# Chaetomium thermophilum T-complex protein 1 subunit epsilon (CTHT_0044220)

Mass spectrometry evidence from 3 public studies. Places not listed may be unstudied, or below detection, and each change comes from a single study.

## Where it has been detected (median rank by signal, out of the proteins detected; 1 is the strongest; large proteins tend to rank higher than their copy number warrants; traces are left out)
- mycelium; #120 of 3700 (1 study)
- cultured cells; #510 of 5000 (1 study)

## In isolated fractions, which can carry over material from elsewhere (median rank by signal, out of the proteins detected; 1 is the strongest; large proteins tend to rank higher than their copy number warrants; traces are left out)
- cultured cells, high-molecular-weight SEC fractions; #95 of 3000 (1 study)